# Ixodes ricinus putative synaptic vesicle membrane protein vat-1 log-like isoform x1 (A0A131XZT3)

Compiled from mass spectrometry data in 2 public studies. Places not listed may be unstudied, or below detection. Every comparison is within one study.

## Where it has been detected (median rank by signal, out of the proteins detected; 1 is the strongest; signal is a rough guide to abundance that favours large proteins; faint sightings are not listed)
- midgut: #290 of 930 (2 studies, 160 to 420)

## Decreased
- 3 days of feeding vs unfed — midgut of adult female Ixodes ricinus ticks — quantified only in Unfed (n=3)
- 5 days of feeding vs unfed — midgut of adult female Ixodes ricinus ticks — 3.5x (n=3)